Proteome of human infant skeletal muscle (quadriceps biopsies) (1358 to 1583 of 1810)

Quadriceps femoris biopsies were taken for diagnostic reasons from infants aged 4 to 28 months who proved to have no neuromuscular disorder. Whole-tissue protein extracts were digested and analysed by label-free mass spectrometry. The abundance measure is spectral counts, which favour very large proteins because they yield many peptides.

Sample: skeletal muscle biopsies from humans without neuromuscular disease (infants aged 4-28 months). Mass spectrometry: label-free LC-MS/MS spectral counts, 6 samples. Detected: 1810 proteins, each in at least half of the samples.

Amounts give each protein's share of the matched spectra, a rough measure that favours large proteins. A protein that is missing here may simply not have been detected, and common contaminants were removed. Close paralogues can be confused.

1358. MLEC Malectin — 56 ppm
1359. UBA3 NEDD8-activating enzyme E1 catalytic subunit — 56 ppm
1360. FASN Fatty acid synthase — 56 ppm
1361. APOE Apolipoprotein E — 56 ppm
1362. SNRNP200 U5 small nuclear ribonucleoprotein 200 kDa helicase — 56 ppm
1363. LMAN1 Protein ERGIC-53 — 56 ppm
1364. CLYBL Citramalyl-CoA lyase, mitochondrial — 56 ppm
1365. SYNJ2BP Synaptojanin-2-binding protein — 55 ppm
1366. ABCB7 Iron-sulfur clusters transporter ABCB7, mitochondrial — 55 ppm
1367. KHDRBS1 KH domain-containing, RNA-binding, signal transduction-associated protein 1 — 55 ppm
1368. PURB Transcriptional regulator protein Pur-beta — 55 ppm
1369. COL8A1 Collagen alpha-1(VIII) chain — 55 ppm
1370. GGT5 Glutathione hydrolase 5 proenzyme — 55 ppm
1371. C4B Complement C4-B — 55 ppm
1372. PSMD8 26S proteasome non-ATPase regulatory subunit 8 — 55 ppm
1373. VTN Vitronectin — 55 ppm
1374. APOH Beta-2-glycoprotein 1 — 55 ppm
1375. KIF5B Kinesin-1 heavy chain — 55 ppm
1376. CYFIP1 Cytoplasmic FMR1-interacting protein 1 — 55 ppm
1377. AP1G1 AP-1 complex subunit gamma-1 — 54 ppm
1378. HNRNPAB Heterogeneous nuclear ribonucleoprotein A/B — 54 ppm
1379. HRAS GTPase HRas — 54 ppm
1380. PLD3 5'-3' exonuclease PLD3 — 54 ppm
1381. MYH10 Myosin-10 — 54 ppm
1382. MYADM Myeloid-associated differentiation marker — 54 ppm
1383. S100A11 Protein S100-A11 — 50 ppm
1384. MAP2K6 Dual specificity mitogen-activated protein kinase kinase 6 — 49 ppm
1385. UFL1 E3 UFM1-protein ligase 1 — 49 ppm
1386. UBAP2L Ubiquitin-associated protein 2-like — 49 ppm
1387. PTGR3 Prostaglandin reductase 3 — 49 ppm
1388. ADK Adenosine kinase — 49 ppm
1389. UBE2D4 Ubiquitin-conjugating enzyme E2 D4 — 49 ppm
1390. ATPAF2 ATP synthase mitochondrial F1 complex assembly factor 2 — 49 ppm
1391. MECR Enoyl-[acyl-carrier-protein] reductase, mitochondrial — 49 ppm
1392. ATAD1 Outer mitochondrial transmembrane helix translocase — 49 ppm
1393. AKR1C1 Aldo-keto reductase family 1 member C1 — 49 ppm
1394. NOL3 Nucleolar protein 3 — 48 ppm
1395. EIF3K Eukaryotic translation initiation factor 3 subunit K — 48 ppm
1396. CNN1 Calponin-1 — 48 ppm
1397. SYPL1 Synaptophysin-like protein 1 — 48 ppm
1398. KPNA5 Importin subunit alpha-6 — 48 ppm
1399. COPS7A COP9 signalosome complex subunit 7a — 48 ppm
1400. PFDN2 Prefoldin subunit 2 — 48 ppm
1401. GPC1 Glypican-1 — 48 ppm
1402. KNG1 Kininogen-1 — 48 ppm
1403. SEC24B Protein transport protein Sec24B — 47 ppm
1404. FKBP2 Peptidyl-prolyl cis-trans isomerase FKBP2 — 47 ppm
1405. TIMM23 Mitochondrial import inner membrane translocase subunit Tim23 — 47 ppm
1406. SDHD Succinate dehydrogenase [ubiquinone] cytochrome b small subunit, mitochondrial — 47 ppm
1407. SLIRP SRA stem-loop-interacting RNA-binding protein, mitochondrial — 47 ppm
1408. GPX1 Glutathione peroxidase 1 — 47 ppm
1409. CIRBP Cold-inducible RNA-binding protein — 47 ppm
1410. PDCD5 Programmed cell death protein 5 — 47 ppm
1411. ABHD11 sn-1-specific diacylglycerol lipase ABHD11 — 47 ppm
1412. HYOU1 Hypoxia up-regulated protein 1 — 47 ppm
1413. H6PD GDH/6PGL endoplasmic bifunctional protein — 47 ppm
1414. RPL32 Large ribosomal subunit protein eL32 — 47 ppm
1415. VPS29 Vacuolar protein sorting-associated protein 29 — 47 ppm
1416. GSS Glutathione synthetase — 47 ppm
1417. SKIC2 Superkiller complex protein 2 — 47 ppm
1418. RPL34 Large ribosomal subunit protein eL34 — 47 ppm
1419. ZYG11B Protein zyg-11 homolog B — 47 ppm
1420. CSRP1 Cysteine and glycine-rich protein 1 — 47 ppm
1421. MFN2 Mitofusin-2 — 47 ppm
1422. MPC1 Mitochondrial pyruvate carrier 1 — 47 ppm
1423. VKORC1L1 Vitamin K epoxide reductase complex subunit 1-like protein 1 — 47 ppm
1424. LSM2 U6 snRNA-associated Sm-like protein LSm2 — 47 ppm
1425. PPP2R5A Serine/threonine-protein phosphatase 2A 56 kDa regulatory subunit alpha isoform — 47 ppm
1426. ACTR1B Beta-centractin — 47 ppm
1427. HNRNPH3 Heterogeneous nuclear ribonucleoprotein H3 — 47 ppm
1428. TOM1L2 TOM1-like protein 2 — 47 ppm
1429. ATP1B4 Protein ATP1B4 — 47 ppm
1430. TARS1 Threonine--tRNA ligase 1, cytoplasmic — 47 ppm
1431. APEX1 DNA repair nuclease/redox regulator APEX1 — 47 ppm
1432. PTGES3L Putative protein PTGES3L — 47 ppm
1433. CES2 Cocaine esterase — 47 ppm
1434. DEPTOR DEP domain-containing mTOR-interacting protein — 47 ppm
1435. MRPL12 Large ribosomal subunit protein bL12m — 46 ppm
1436. CD81 CD81 antigen — 46 ppm
1437. SUB1 Activated RNA polymerase II transcriptional coactivator p15 — 46 ppm
1438. NPLOC4 Nuclear protein localization protein 4 homolog — 46 ppm
1439. PDK2 [Pyruvate dehydrogenase (acetyl-transferring)] kinase isozyme 2, mitochondrial — 46 ppm
1440. DDX6 Probable ATP-dependent RNA helicase DDX6 — 46 ppm
1441. ANKRD36 Ankyrin repeat domain-containing protein 36A — 46 ppm
1442. TBC1D9B TBC1 domain family member 9B — 46 ppm
1443. TMPO Lamina-associated polypeptide 2, isoforms beta/gamma — 46 ppm
1444. EMD Emerin — 46 ppm
1445. AKT2 RAC-beta serine/threonine-protein kinase — 46 ppm
1446. SCAF11 Protein SCAF11 — 46 ppm
1447. MYL4 Myosin light chain 4 — 46 ppm
1448. LYPLAL1 Lysophospholipase-like protein 1 — 46 ppm
1449. PDP1 [Pyruvate dehydrogenase [acetyl-transferring]]-phosphatase 1, mitochondrial — 46 ppm
1450. HINT3 Adenosine 5'-monophosphoramidase HINT3 — 46 ppm
1451. CACYBP Calcyclin-binding protein — 46 ppm
1452. PPM1A Protein phosphatase 1A — 46 ppm
1453. PNP Purine nucleoside phosphorylase — 46 ppm
1454. RPS27L Ribosomal protein eS27-like — 46 ppm
1455. CD59 CD59 glycoprotein — 46 ppm
1456. SPRYD4 SPRY domain-containing protein 4 — 46 ppm
1457. NCEH1 Neutral cholesterol ester hydrolase 1 — 46 ppm
1458. CHMP2A Charged multivesicular body protein 2a — 46 ppm
1459. TXNDC17 Thioredoxin domain-containing protein 17 — 46 ppm
1460. NLN Neurolysin, mitochondrial — 46 ppm
1461. NLRX1 NLR family member X1 — 46 ppm
1462. DNAJA3 DnaJ homolog subfamily A member 3, mitochondrial — 46 ppm
1463. NDUFB11 NADH dehydrogenase [ubiquinone] 1 beta subcomplex subunit 11, mitochondrial — 46 ppm
1464. MMRN2 Multimerin-2 — 46 ppm
1465. DYNLL2 Dynein light chain 2, cytoplasmic — 45 ppm
1466. PPP2R5D Serine/threonine-protein phosphatase 2A 56 kDa regulatory subunit delta isoform — 45 ppm
1467. TPD52L2 Tumor protein D54 — 45 ppm
1468. CHMP4B Charged multivesicular body protein 4b — 45 ppm
1469. VPS35L VPS35 endosomal protein-sorting factor-like — 45 ppm
1470. COPB2 Coatomer subunit beta' — 45 ppm
1471. CTTN Src substrate cortactin — 45 ppm
1472. LAMTOR2 Ragulator complex protein LAMTOR2 — 45 ppm
1473. ERP44 Endoplasmic reticulum resident protein 44 — 45 ppm
1474. CRK Adapter molecule crk — 45 ppm
1475. SLC2A1 Solute carrier family 2, facilitated glucose transporter member 1 — 45 ppm
1476. ICMT Protein-S-isoprenylcysteine O-methyltransferase — 45 ppm
1477. TMED9 Transmembrane emp24 domain-containing protein 9 — 45 ppm
1478. DPP7 Dipeptidyl peptidase 2 — 45 ppm
1479. RBP4 Retinol-binding protein 4 — 45 ppm
1480. PAFAH1B3 Platelet-activating factor acetylhydrolase IB subunit alpha1 — 45 ppm
1481. BOLA2 BolA-like protein 2 — 45 ppm
1482. MRPL38 Large ribosomal subunit protein mL38 — 45 ppm
1483. IST1 IST1 homolog — 45 ppm
1484. HTD2 Hydroxyacyl-thioester dehydratase type 2, mitochondrial — 45 ppm
1485. RBBP4 Histone-binding protein RBBP4 — 45 ppm
1486. CD63 CD63 antigen — 45 ppm
1487. TP53I3 Quinone oxidoreductase PIG3 — 45 ppm
1488. TSPO Translocator protein — 45 ppm
1489. LETM1 Mitochondrial proton/calcium exchanger protein — 45 ppm
1490. UQCC2 Ubiquinol-cytochrome c reductase complex assembly factor 2 — 45 ppm
1491. NTMT1 N-terminal Xaa-Pro-Lys N-methyltransferase 1 — 45 ppm
1492. TMLHE Trimethyllysine dioxygenase, mitochondrial — 45 ppm
1493. COX15 Heme A synthase COX15 — 44 ppm
1494. YWHAH 14-3-3 protein eta — 44 ppm
1495. BCKDHA 2-oxoisovalerate dehydrogenase subunit alpha, mitochondrial — 44 ppm
1496. GLRX3 Glutaredoxin-3 — 44 ppm
1497. NIF3L1 NIF3-like protein 1 — 44 ppm
1498. SH3BGRL Adapter SH3BGRL — 44 ppm
1499. PMPCB Mitochondrial-processing peptidase subunit beta — 44 ppm
1500. HTRA2 Serine protease HTRA2, mitochondrial — 44 ppm
1501. VAC14 Protein VAC14 homolog — 44 ppm
1502. ADPRS ADP-ribosylhydrolase ARH3 — 44 ppm
1503. CLTCL1 Clathrin heavy chain 2 — 44 ppm
1504. SRSF3 Serine/arginine-rich splicing factor 3 — 44 ppm
1505. ATP6V0C V-type proton ATPase 16 kDa proteolipid subunit c — 44 ppm
1506. NOP58 Nucleolar protein 58 — 44 ppm
1507. H1-10 Histone H1.10 — 44 ppm
1508. SLC44A2 Choline transporter-like protein 2 — 44 ppm
1509. TMEM109 Voltage-gated monoatomic cation channel TMEM109 — 44 ppm
1510. PRPSAP2 Phosphoribosyl pyrophosphate synthase-associated protein 2 — 44 ppm
1511. STXBP3 Syntaxin-binding protein 3 — 43 ppm
1512. TTLL12 Tubulin--tyrosine ligase-like protein 12 — 43 ppm
1513. HNRNPF Heterogeneous nuclear ribonucleoprotein F — 43 ppm
1514. UBXN1 UBX domain-containing protein 1 — 37 ppm
1515. BAG6 Large proline-rich protein BAG6 — 36 ppm
1516. CEP131 Centrosomal protein of 131 kDa — 36 ppm
1517. ITGB1BP2 Integrin beta-1-binding protein 2 — 36 ppm
1518. COX7B Cytochrome c oxidase subunit 7B, mitochondrial — 36 ppm
1519. RPL30 Large ribosomal subunit protein eL30 — 36 ppm
1520. ATP2B1 Plasma membrane calcium-transporting ATPase 1 — 36 ppm
1521. ILVBL 2-hydroxyacyl-CoA lyase 2 — 36 ppm
1522. FUS RNA-binding protein FUS — 36 ppm
1523. NANS N-acetylneuraminate-9-phosphate synthase — 36 ppm
1524. LMNB1 Lamin-B1 — 36 ppm
1525. CDIPT CDP-diacylglycerol--inositol 3-phosphatidyltransferase — 36 ppm
1526. EIF4A1 Eukaryotic initiation factor 4A-I — 36 ppm
1527. ORM2 Alpha-1-acid glycoprotein 2 — 36 ppm
1528. CKAP5 Cytoskeleton-associated protein 5 — 36 ppm
1529. FLII Protein flightless-1 homolog — 36 ppm
1530. APOA2 Apolipoprotein A-II — 36 ppm
1531. PICALM Phosphatidylinositol-binding clathrin assembly protein — 36 ppm
1532. MYH7B Myosin-7B — 36 ppm
1533. AGPAT3 1-acyl-sn-glycerol-3-phosphate acyltransferase gamma — 35 ppm
1534. PTRH2 Peptidyl-tRNA hydrolase 2, mitochondrial — 35 ppm
1535. MAN2C1 Alpha-mannosidase 2C1 — 35 ppm
1536. COPZ1 Coatomer subunit zeta-1 — 35 ppm
1537. KCMF1 E3 ubiquitin-protein ligase KCMF1 — 35 ppm
1538. SFXN1 Sideroflexin-1 — 35 ppm
1539. SKP1 S-phase kinase-associated protein 1 — 35 ppm
1540. EIF1 Eukaryotic translation initiation factor 1 — 35 ppm
1541. OPA3 Optic atrophy 3 protein — 35 ppm
1542. SMTN Smoothelin — 35 ppm
1543. PPP1R2B Protein phosphatase inhibitor 2 family member B — 35 ppm
1544. RPA2 Replication protein A 32 kDa subunit — 35 ppm
1545. CD47 Leukocyte surface antigen CD47 — 35 ppm
1546. ACACB Acetyl-CoA carboxylase 2 — 35 ppm
1547. ETF1 Eukaryotic peptide chain release factor subunit 1 — 35 ppm
1548. IGKV4-1 Immunoglobulin kappa variable 4-1 — 35 ppm
1549. USP13 Ubiquitin carboxyl-terminal hydrolase 13 — 35 ppm
1550. PEBP4 Phosphatidylethanolamine-binding protein 4 — 35 ppm
1551. MSI2 RNA-binding protein Musashi homolog 2 — 35 ppm
1552. BCAP31 B-cell receptor-associated protein 31 — 35 ppm
1553. CRADD Death domain-containing protein CRADD — 35 ppm
1554. PREB Guanine nucleotide-exchange factor SEC12 — 35 ppm
1555. TPR Nucleoprotein TPR — 35 ppm
1556. PARVA Alpha-parvin — 35 ppm
1557. CTSG Cathepsin G — 35 ppm
1558. MCCC1 Methylcrotonoyl-CoA carboxylase subunit alpha, mitochondrial — 35 ppm
1559. RUVBL2 RuvB-like 2 — 35 ppm
1560. CLIC4 Chloride intracellular channel protein 4 — 35 ppm
1561. SNTB2 Beta-2-syntrophin — 35 ppm
1562. TNPO1 Transportin-1 — 35 ppm
1563. SLC1A4 Neutral amino acid transporter A — 34 ppm
1564. AP1M1 AP-1 complex subunit mu-1 — 34 ppm
1565. EFTUD2 116 kDa U5 small nuclear ribonucleoprotein component — 34 ppm
1566. UQCRH Cytochrome b-c1 complex subunit 6, mitochondrial — 34 ppm
1567. HIKESHI Protein Hikeshi — 34 ppm
1568. PRKCQ Protein kinase C theta type — 34 ppm
1569. BTF3 Transcription factor BTF3 — 34 ppm
1570. STUB1 E3 ubiquitin-protein ligase CHIP — 34 ppm
1571. PON1 Serum paraoxonase/arylesterase 1 — 34 ppm
1572. TIMM13 Mitochondrial import inner membrane translocase subunit Tim13 — 34 ppm
1573. MT-CO3 Cytochrome c oxidase subunit 3 — 34 ppm
1574. NBPF11 NBPF family member NBPF11 — 34 ppm
1575. LRRC14B Leucine-rich repeat-containing protein 14B — 34 ppm
1576. PTPN11 Tyrosine-protein phosphatase non-receptor type 11 — 34 ppm
1577. TYMP Thymidine phosphorylase — 34 ppm
1578. DAP3 Small ribosomal subunit protein mS29 — 34 ppm
1579. EIF5B Eukaryotic translation initiation factor 5B — 34 ppm
1580. LSM4 U6 snRNA-associated Sm-like protein LSm4 — 34 ppm
1581. MRPL13 Large ribosomal subunit protein uL13m — 34 ppm
1582. RASA4 Ras GTPase-activating protein 4 — 34 ppm
1583. LBP Lipopolysaccharide-binding protein — 34 ppm